# MTHFD1L, formate--tetrahydrofolate ligase in Gallus gallus

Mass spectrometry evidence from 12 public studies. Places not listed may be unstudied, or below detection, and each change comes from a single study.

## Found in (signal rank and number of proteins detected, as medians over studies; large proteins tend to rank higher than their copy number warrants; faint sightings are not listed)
DT40 cells — no. 180 of 5100 (2 studies, 130 to 230)
liver — no. 610 of 3300 (2 studies, 580 to 650)
midbrain — no. 920 of 5800 (1 study)
chondrogenic micromass culture — no. 1100 of 5900 (1 study)
breast muscle — no. 510 of 840 (2 studies, 210 to 810)
embryonic fibroblasts — no. 860 of 2300 (1 study)
bursa of Fabricius (Gallus gallus with Reticuloendotheliosis virus) — no. 1400 of 5600 (1 study)
brain — no. 2100 of 6300 (1 study)

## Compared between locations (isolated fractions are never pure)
Gallus gallus embryo cells | migrasomes (trypsin) vs cell body | 2.1× higher (n=2)